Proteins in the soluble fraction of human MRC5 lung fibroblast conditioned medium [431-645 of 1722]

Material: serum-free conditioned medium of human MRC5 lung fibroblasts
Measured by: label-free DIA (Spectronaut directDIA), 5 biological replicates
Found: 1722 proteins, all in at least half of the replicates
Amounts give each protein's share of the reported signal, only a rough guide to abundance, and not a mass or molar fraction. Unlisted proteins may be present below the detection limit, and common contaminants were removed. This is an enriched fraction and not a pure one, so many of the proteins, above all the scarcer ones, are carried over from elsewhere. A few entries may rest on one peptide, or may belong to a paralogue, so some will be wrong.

Rank	Gene	Protein id	Description	Abundance (%)	Seen in	Annotated in
431	H4C1	P62805	Histone H4	0.024	5/5	nucleus and chromosome
432	RO60	P10155	RNA-binding protein RO60	0.024	5/5	cytoplasm
433	CNDP2	Q96KP4	Cytosolic non-specific dipeptidase	0.024	5/5	cytoplasm
434	PPIB	P23284	Peptidyl-prolyl cis-trans isomerase B	0.024	5/5	virion and endoplasmic reticulum
435	COL16A1	Q07092	Collagen alpha-1(XVI) chain	0.024	5/5	secreted and extracellular space
436	PAFAH1B1	P43034	Platelet-activating factor acetylhydrolase IB subunit beta	0.024	5/5	cytoplasm and cytoskeleton
437	CD81	P60033	CD81 antigen	0.024	5/5	cell membrane and basolateral cell membrane
438	COPS4	Q9BT78	COP9 signalosome complex subunit 4	0.023	5/5	cytoplasm and nucleus
439	PA2G4	Q9UQ80	Proliferation-associated protein 2G4	0.023	5/5	cytoplasm and nucleus
440	TCP1	P17987	T-complex protein 1 subunit alpha	0.023	5/5	cytoplasm and cytosol
441	FERMT2	Q96AC1	Fermitin family homolog 2	0.023	5/5	cytoplasm and cell cortex
442	RAP1GDS1	P52306	Rap1 GTPase-GDP dissociation stimulator 1	0.023	5/5	cytoplasm and cytosol
443	CSE1L	P55060	Exportin-2	0.023	5/5	cytoplasm and nucleus
444	XRCC5	P13010	X-ray repair cross-complementing protein 5	0.023	5/5	nucleus and nucleolus
445	POLR2D	O15514	DNA-directed RNA polymerase II subunit RPB4	0.023	4/5	nucleus
446	SNRPD2	P62316	Small nuclear ribonucleoprotein Sm D2	0.023	5/5	cytoplasm and cytosol
447	CCT3	P49368	T-complex protein 1 subunit gamma	0.022	5/5	cytoplasm
448	SNRPB/SNRPN	P14678	Small nuclear ribonucleoprotein-associated proteins B and B'	0.022	5/5	cytoplasm and cytosol
449	BMP1	P13497	Bone morphogenetic protein 1	0.022	5/5	Golgi and secreted
450	COTL1	Q14019	Coactosin-like protein	0.022	5/5	cytoplasm and cytoskeleton
451	GNPDA1	P46926	Glucosamine-6-phosphate deaminase 1	0.022	5/5	cytoplasm
452	PLOD2	O00469	Procollagen-lysine,2-oxoglutarate 5-dioxygenase 2	0.022	5/5	rough endoplasmic reticulum membrane
453	SEPTIN2	Q15019	Septin-2	0.022	5/5	cytoplasm and cytoskeleton
454	SEPTIN9	Q9UHD8	Septin-9	0.022	5/5	cytoplasm and cytoskeleton
455	RAC1	P63000	Ras-related C3 botulinum toxin substrate 1	0.022	5/5	cell membrane and melanosome
456	OTUB1	Q96FW1	Ubiquitin thioesterase OTUB1	0.022	5/5	cytoplasm
457	WNT5A	P41221	Protein Wnt-5a	0.022	5/5	secreted and extracellular space
458	PDIA4	P13667	Protein disulfide-isomerase A4	0.022	5/5	endoplasmic reticulum and melanosome
459	TSN	Q15631	Translin	0.022	5/5	cytoplasm and nucleus
460	RARRES1	P49788	Retinoic acid receptor responder protein 1	0.022	5/5	membrane and secreted
461	ACLY	P53396	ATP-citrate synthase	0.022	5/5	cytoplasm and cytosol
462	PYGB	P11216	Glycogen phosphorylase, brain form	0.022	5/5	
463	RPL31	P62899	Large ribosomal subunit protein eL31	0.021	5/5	cytoplasm
464	MARCKS	P29966	Myristoylated alanine-rich C-kinase substrate	0.021	5/5	cell membrane and cytoplasm
465	MYOM1	P52179	Myomesin-1	0.021	5/5	cytoplasm and myofibril
466	EZR	P15311	Ezrin	0.021	5/5	apical cell membrane and cell projection
467	ACTR2	P61160	Actin-related protein 2	0.021	5/5	cytoplasm and cytoskeleton
468	IPO7	O95373	Importin-7	0.021	5/5	cytoplasm and nucleus
469	PPP2CA	P67775	Serine/threonine-protein phosphatase 2A catalytic subunit alpha isoform	0.021	5/5	cytoplasm and nucleus
470	PAICS	P22234	Bifunctional phosphoribosylaminoimidazole carboxylase/phosphoribosylaminoimidazole succinocarboxamide synthetase	0.021	5/5	
471	EIF3B	P55884	Eukaryotic translation initiation factor 3 subunit B	0.021	5/5	cytoplasm and stress granule
472	XPO1	O14980	Exportin-1	0.021	5/5	cytoplasm and nucleus
473	AXL	P30530	Tyrosine-protein kinase receptor UFO	0.021	5/5	cell membrane
474	HNRNPC	P07910	Heterogeneous nuclear ribonucleoproteins C1/C2	0.02	5/5	nucleus
475	GALNT2	Q10471	Polypeptide N-acetylgalactosaminyltransferase 2	0.02	5/5	Golgi and secreted
476	SPTBN1	Q01082	Spectrin beta chain, non-erythrocytic 1	0.02	5/5	cytoplasm and cytoskeleton
477	TRA2B	P62995	Transformer-2 protein homolog beta	0.02	5/5	nucleus
478	PLBD2	Q8NHP8	Putative phospholipase B-like 2	0.02	5/5	lysosome
479	MDK	P21741	Midkine	0.02	4/5	secreted
480	HNRNPK	P61978	Heterogeneous nuclear ribonucleoprotein K	0.02	5/5	cytoplasm and nucleus
481	PLCH1	Q4KWH8	1-phosphatidylinositol 4,5-bisphosphate phosphodiesterase eta-1	0.02	5/5	cytoplasm and membrane
482	XRCC6	P12956	X-ray repair cross-complementing protein 6	0.02	5/5	nucleus and chromosome
483	UCHL1	P09936	Ubiquitin carboxyl-terminal hydrolase isozyme L1	0.019	5/5	cytoplasm and endoplasmic reticulum
484	PPP3CA	Q08209	Protein phosphatase 3 catalytic subunit alpha	0.019	5/5	cytoplasm and cell membrane
485	GSR	P00390	Glutathione reductase, mitochondrial	0.019	5/5	mitochondrion and cytoplasm
486	LAMA1	P25391	Laminin subunit alpha-1	0.019	5/5	secreted and extracellular space
487	UBE2V1	Q13404	Ubiquitin-conjugating enzyme E2 variant 1	0.019	5/5	nucleus
488	IPO9	Q96P70	Importin-9	0.019	5/5	cytoplasm and nucleus
489	SMPDL3A	Q92484	Cyclic GMP-AMP phosphodiesterase SMPDL3A	0.019	5/5	secreted
490	LTA4H	P09960	Leukotriene A-4 hydrolase	0.019	5/5	cytoplasm
491	TOP2A	P11388	DNA topoisomerase 2-alpha	0.019	4/5	cytoplasm and nucleus
492	PPIA	P62937	Peptidyl-prolyl cis-trans isomerase A	0.019	5/5	cytoplasm and secreted
493	ADAM10	O14672	Disintegrin and metalloproteinase domain-containing protein 10	0.019	5/5	cell membrane and Golgi
494	TUBAL3	A6NHL2	Tubulin alpha chain-like 3	0.019	4/5	cytoplasm and cytoskeleton
495	PSMD10	O75832	26S proteasome non-ATPase regulatory subunit 10	0.019	4/5	cytoplasm and nucleus
496	PLAU	P00749	Urokinase-type plasminogen activator	0.019	5/5	secreted
497	NAP1L4	Q99733	Nucleosome assembly protein 1-like 4	0.019	5/5	nucleus and cytoplasm
498	RPS16	P62249	Small ribosomal subunit protein uS9	0.019	5/5	cytoplasm and nucleus
499	SHMT2	P34897	Serine hydroxymethyltransferase, mitochondrial	0.019	5/5	mitochondrion and cytoplasm
500	POFUT2	Q9Y2G5	GDP-fucose protein O-fucosyltransferase 2	0.019	5/5	endoplasmic reticulum and Golgi
501	EIF2S3	P41091	Eukaryotic translation initiation factor 2 subunit 3	0.019	5/5	cytoplasm and cytosol
502	PDGFC	Q9NRA1	Platelet-derived growth factor C	0.019	5/5	cytoplasm and cytosol
503	TKFC	Q3LXA3	Triokinase/FMN cyclase	0.019	4/5	
504	TUFM	P49411	Elongation factor Tu, mitochondrial	0.019	4/5	mitochondrion
505	USO1	O60763	General vesicular transport factor p115	0.019	5/5	cytoplasm and cytosol
506	CD82	P27701	CD82 antigen	0.019	5/5	cell membrane and cytoplasmic vesicle
507	RPL19	P84098	Large ribosomal subunit protein eL19	0.018	5/5	cytoplasm
508	ERAP1	Q9NZ08	Endoplasmic reticulum aminopeptidase 1	0.018	5/5	endoplasmic reticulum
509	LAMB2	P55268	Laminin subunit beta-2	0.018	5/5	secreted and extracellular space
510	ACAN	P16112	Aggrecan core protein	0.018	5/5	secreted and extracellular space
511	CAPNS1	P04632	Calpain small subunit 1	0.018	5/5	cytoplasm and cell membrane
512	ARSA	P15289	Arylsulfatase A	0.018	5/5	endoplasmic reticulum and lysosome
513	LOXL3	P58215	Lysyl oxidase homolog 3	0.018	5/5	secreted and extracellular space
514	B4GAT1	O43505	Beta-1,4-glucuronyltransferase 1	0.018	5/5	Golgi
515	PAM	P19021	Peptidyl-glycine alpha-amidating monooxygenase	0.018	5/5	cytoplasmic vesicle and secretory vesicle membrane
516	CFB	P00751	Complement factor B	0.018	5/5	secreted and cell surface
517	UGGT1	Q9NYU2	UDP-glucose:glycoprotein glucosyltransferase 1	0.018	5/5	endoplasmic reticulum
518	NRP2	O60462	Neuropilin-2	0.018	5/5	membrane and secreted
519	PCDHGC3	Q9UN70	Protocadherin gamma-C3	0.018	5/5	cell membrane
520	CTSL	P07711	Procathepsin L	0.018	4/5	lysosome and apical cell membrane
521	TAGLN2	P37802	Transgelin-2	0.018	5/5	
522	EPB41L2	O43491	Band 4.1-like protein 2	0.018	5/5	cytoplasm and cytoskeleton
523	PTGR1	Q14914	Prostaglandin reductase 1	0.018	5/5	cytoplasm
524	FUCA2	Q9BTY2	Plasma alpha-L-fucosidase	0.017	5/5	secreted
525	CFI	P05156	Complement factor I	0.017	5/5	secreted and extracellular space
526	GNS	P15586	N-acetylglucosamine-6-sulfatase	0.017	5/5	lysosome
527	C4BPA	P04003	C4b-binding protein alpha chain	0.017	5/5	secreted
528	GNB2	P62879	Guanine nucleotide-binding protein G(I)/G(S)/G(T) subunit beta-2	0.017	5/5	cytoplasm and perinuclear region
529	COPA	P53621	Coatomer subunit alpha	0.017	5/5	cytoplasm and Golgi
530	NIBAN2	Q96TA1	Protein Niban 2	0.017	5/5	cytoplasm and cytosol
531	SERPINA10	Q9UK55	Protein Z-dependent protease inhibitor	0.017	5/5	secreted
532	FKBP10	Q96AY3	Peptidyl-prolyl cis-trans isomerase FKBP10	0.017	5/5	endoplasmic reticulum
533	CCDC80	Q76M96	Coiled-coil domain-containing protein 80	0.017	5/5	secreted and extracellular space
534	ADSS2	P30520	Adenylosuccinate synthetase isozyme 2	0.017	5/5	cytoplasm and mitochondrion
535	HLA-A	P04439	HLA class I histocompatibility antigen, A alpha chain	0.017	5/5	cell membrane and endoplasmic reticulum
536	AP2A1	O95782	AP-2 complex subunit alpha-1	0.017	5/5	cell membrane and membrane
537	ALDH7A1	P49419	Alpha-aminoadipic semialdehyde dehydrogenase	0.017	5/5	cytoplasm and cytosol
538	TMEM62	Q0P6H9	Transmembrane protein 62	0.017	4/5	membrane
539	EIF3L	Q9Y262	Eukaryotic translation initiation factor 3 subunit L	0.017	5/5	cytoplasm
540	GLO1	Q04760	Lactoylglutathione lyase	0.017	5/5	
541	ARF3/ARF1	P61204	ADP-ribosylation factor 3	0.017	5/5	Golgi and cytoplasm
542	ACTR1A	P61163	Alpha-centractin	0.017	5/5	cytoplasm and cytoskeleton
543	SMS	P52788	Spermine synthase	0.017	5/5	
544	DBN1	Q16643	Drebrin	0.017	5/5	cytoplasm and cell projection
545	NAMPT	P43490	Nicotinamide phosphoribosyltransferase	0.016	5/5	nucleus and cytoplasm
546	EIF6	P56537	Eukaryotic translation initiation factor 6	0.016	5/5	cytoplasm and nucleus
547	CRISPLD2	Q9H0B8	Cysteine-rich secretory protein LCCL domain-containing 2	0.016	5/5	secreted
548	FMOD	Q06828	Fibromodulin	0.016	5/5	secreted and extracellular space
549	AP1G1	O43747	AP-1 complex subunit gamma-1	0.016	5/5	Golgi and cytoplasmic vesicle
550	GAA	P10253	Lysosomal alpha-glucosidase	0.016	5/5	lysosome
551	SMC1A	Q14683	Structural maintenance of chromosomes protein 1A	0.016	4/5	nucleus and chromosome
552	EIF3C	Q99613	Eukaryotic translation initiation factor 3 subunit C	0.016	5/5	cytoplasm
553	FH	P07954	Fumarate hydratase, mitochondrial	0.016	5/5	mitochondrion and cytoplasm
554	SDCBP	O00560	Syntenin-1	0.016	5/5	cell junction and focal adhesion
555	RAB6A	P20340	Ras-related protein Rab-6A	0.016	5/5	Golgi and cytoplasmic vesicle
556	GFRA1	P56159	GDNF family receptor alpha-1	0.016	5/5	cell membrane and Golgi
557	MGAT5	Q09328	Alpha-1,6-mannosylglycoprotein 6-beta-N-acetylglucosaminyltransferase A	0.016	5/5	Golgi and secreted
558	NUDT5	Q9UKK9	ADP-sugar pyrophosphatase	0.016	5/5	nucleus
559	SEPTIN7	Q16181	Septin-7	0.016	5/5	cytoplasm and chromosome
560	MAP2K2	P36507	Dual specificity mitogen-activated protein kinase kinase 2	0.015	5/5	cytoplasm and membrane
561	GOLM1	Q8NBJ4	Golgi membrane protein 1	0.015	5/5	Golgi
562	SSC5D	A1L4H1	Soluble scavenger receptor cysteine-rich domain-containing protein SSC5D	0.015	5/5	secreted and cytoplasm
563	GBA1	P04062	Lysosomal acid glucosylceramidase	0.015	5/5	lysosome
564	UGDH	O60701	UDP-glucose 6-dehydrogenase	0.015	5/5	
565	RBBP4	Q09028	Histone-binding protein RBBP4	0.015	5/5	nucleus and chromosome
566	PLXNB2	O15031	Plexin-B2	0.015	5/5	cell membrane
567	MAT2A	P31153	S-adenosylmethionine synthase isoform type-2	0.015	5/5	
568	ABCA10	Q8WWZ4	ATP-binding cassette sub-family A member 10	0.015	3/5	membrane
569	EIF2S1	P05198	Eukaryotic translation initiation factor 2 subunit 1	0.015	5/5	cytoplasm and stress granule
570	SERPINB8	P50452	Serpin B8	0.015	5/5	cytoplasm
571	TFRC	P02786	Transferrin receptor protein 1	0.015	5/5	cell membrane and melanosome
572	PFN2	P35080	Profilin-2	0.015	5/5	cytoplasm and cytoskeleton
573	PSG5	Q15238	Pregnancy-specific beta-1-glycoprotein 5	0.015	5/5	secreted
574	ATIC	P31939	Bifunctional purine biosynthesis protein ATIC	0.015	5/5	cytoplasm and cytosol
575	RHOC	P08134	Rho-related GTP-binding protein RhoC	0.015	5/5	cell membrane and cleavage furrow
576	MAN2B1	O00754	Lysosomal alpha-mannosidase	0.015	5/5	lysosome
577	CRTAP	O75718	Cartilage-associated protein	0.015	5/5	secreted and extracellular space
578	HGFAC	Q04756	Hepatocyte growth factor activator serine protease	0.015	5/5	secreted
579	ASS1	P00966	Argininosuccinate synthase	0.015	5/5	cytoplasm and cytosol
580	RNPEP	Q9H4A4	Aminopeptidase B	0.015	5/5	secreted
581	WARS1	P23381	Tryptophan--tRNA ligase, cytoplasmic	0.015	5/5	cytoplasm
582	SAMHD1	Q9Y3Z3	Deoxynucleoside triphosphate triphosphohydrolase SAMHD1	0.015	5/5	nucleus and chromosome
583	FKBP4	Q02790	Peptidyl-prolyl cis-trans isomerase FKBP4	0.015	5/5	cytoplasm and cytosol
584	VNN2	O95498	Pantetheine hydrolase VNN2	0.015	5/5	cell membrane
585	OLA1	Q9NTK5	Obg-like ATPase 1	0.015	4/5	cytoplasm and nucleus
586	HSPA13	P48723	Heat shock 70 kDa protein 13	0.015	5/5	microsome and endoplasmic reticulum
587	PCNA	P12004	Proliferating cell nuclear antigen	0.015	5/5	nucleus
588	TPP1	O14773	Tripeptidyl-peptidase 1	0.015	5/5	lysosome and melanosome
589	S100A11	P31949	Protein S100-A11	0.015	5/5	cytoplasm and nucleus
590	GLUD1	P00367	Glutamate dehydrogenase 1, mitochondrial	0.015	5/5	mitochondrion and endoplasmic reticulum
591	CCT7	Q99832	T-complex protein 1 subunit eta	0.014	5/5	cytoplasm
592	ADAMTS13	Q76LX8	A disintegrin and metalloproteinase with thrombospondin motifs 13	0.014	5/5	secreted
593	CACYBP	Q9HB71	Calcyclin-binding protein	0.014	5/5	nucleus and cytoplasm
594	ADH5	P11766	Alcohol dehydrogenase class-3	0.014	5/5	cytoplasm
595	PREP	P48147	Prolyl endopeptidase	0.014	5/5	cytoplasm
596	DIABLO	Q9NR28	Diablo IAP-binding mitochondrial protein	0.014	5/5	mitochondrion and cytoplasm
597	ARCN1	P48444	Coatomer subunit delta	0.014	5/5	cytoplasm and Golgi
598	SSBP1	Q04837	Single-stranded DNA-binding protein, mitochondrial	0.014	5/5	mitochondrion
599	ALCAM	Q13740	CD166 antigen	0.014	5/5	cell membrane and cell projection
600	APLP2	Q06481	Amyloid beta precursor like protein 2	0.014	5/5	cell membrane and nucleus
601	PFAS	O15067	Phosphoribosylformylglycinamidine synthase	0.014	5/5	cytoplasm
602	PCBP2	Q15366	Poly(rC)-binding protein 2	0.014	5/5	nucleus and cytoplasm
603	DLD	P09622	Dihydrolipoyl dehydrogenase, mitochondrial	0.014	5/5	mitochondrion and nucleus
604	TATDN1	Q6P1N9	Deoxyribonuclease TATDN1	0.014	3/5	nucleus
605	FBLN2	P98095	Fibulin-2	0.014	5/5	secreted and extracellular space
606	RPS2	P15880	Small ribosomal subunit protein uS5	0.014	5/5	cytoplasm and nucleus
607	GOT1	P17174	Aspartate aminotransferase, cytoplasmic	0.014	5/5	cytoplasm
608	CCT6A	P40227	T-complex protein 1 subunit zeta	0.014	5/5	cytoplasm
609	PSMD14	O00487	26S proteasome non-ATPase regulatory subunit 14	0.014	5/5	
610	OSBP	P22059	Oxysterol-binding protein 1	0.014	5/5	cytoplasm and cytosol
611	KARS1	Q15046	Lysine--tRNA ligase	0.014	5/5	cytoplasm and cytosol
612	COL10A1	Q03692	Collagen alpha-1(X) chain	0.013	5/5	secreted and extracellular space
613	GSS	P48637	Glutathione synthetase	0.013	5/5	
614	QDPR	P09417	Dihydropteridine reductase	0.013	5/5	
615	ADK	P55263	Adenosine kinase	0.013	5/5	nucleus and cytoplasm
616	SNRPD1	P62314	Small nuclear ribonucleoprotein Sm D1	0.013	5/5	cytoplasm and cytosol
617	ACOT7	O00154	Cytosolic acyl coenzyme A thioester hydrolase	0.013	5/5	cytoplasm and cytosol
618	EIF3E	P60228	Eukaryotic translation initiation factor 3 subunit E	0.013	5/5	cytoplasm and nucleus
619	DPP7	Q9UHL4	Dipeptidyl peptidase 2	0.013	5/5	lysosome and cytoplasmic vesicle
620	MAMDC2	Q7Z304	MAM domain-containing protein 2	0.013	5/5	secreted and extracellular space
621	ACO1	P21399	Cytoplasmic aconitate hydratase	0.013	5/5	cytoplasm and cytosol
622	SEMA7A	O75326	Semaphorin-7A	0.013	5/5	cell membrane
623	RPL8	P62917	Large ribosomal subunit protein uL2	0.013	5/5	cytoplasm
624	SIL1	Q9H173	Nucleotide exchange factor SIL1	0.013	5/5	endoplasmic reticulum
625	PGLYRP2	Q96PD5	N-acetylmuramoyl-L-alanine amidase	0.013	5/5	secreted and membrane
626	GNPDA2	Q8TDQ7	Glucosamine-6-phosphate deaminase 2	0.013	5/5	cytoplasm
627	NIFK	Q9BYG3	MKI67 FHA domain-interacting nucleolar phosphoprotein	0.013	4/5	nucleus and nucleolus
628	COPB2	P35606	Coatomer subunit beta'	0.013	5/5	cytoplasm and cytosol
629	LMNB2	Q03252	Lamin-B2	0.013	4/5	nucleus
630	SVEP1	Q4LDE5	Sushi, von Willebrand factor type A, EGF and pentraxin domain-containing protein 1	0.013	5/5	secreted and nucleus
631	CHIA	Q9BZP6	Acidic mammalian chitinase	0.013	3/5	secreted and cytoplasm
632	RELN	P78509	Reelin	0.013	5/5	secreted and extracellular space
633	RAB11A/RAB11B	P62491	Ras-related protein Rab-11A	0.013	5/5	cell membrane and endosome membrane
634	RPS15A	P62244	Small ribosomal subunit protein uS8	0.013	5/5	cytoplasm and nucleus
635	YARS1	P54577	Tyrosine--tRNA ligase, cytoplasmic	0.013	5/5	cytoplasm and nucleus
636	FABP5	Q01469	Fatty acid-binding protein 5	0.013	5/5	cytoplasm and nucleus
637	OAF	Q86UD1	Out at first protein homolog	0.013	5/5	
638	TXNRD2	Q9NNW7	Thioredoxin reductase 2, mitochondrial	0.013	5/5	mitochondrion
639	IARS1	P41252	Isoleucine--tRNA ligase, cytoplasmic	0.013	5/5	cytoplasm and cytosol
640	HNRNPA2B1	P22626	Heterogeneous nuclear ribonucleoproteins A2/B1	0.013	5/5	nucleus and nucleoplasm
641	PGLS	O95336	6-phosphogluconolactonase	0.013	5/5	cytoplasm
642	TIMP3	P35625	Metalloproteinase inhibitor 3	0.013	5/5	secreted and extracellular space
643	ARHGAP1	Q07960	Rho GTPase-activating protein 1	0.013	5/5	cytoplasm
644	TUBB2A	Q13885	Tubulin beta-2A chain	0.013	5/5	cytoplasm and cytoskeleton
645	DDX6	P26196	Probable ATP-dependent RNA helicase DDX6	0.013	5/5	cytoplasm and p-body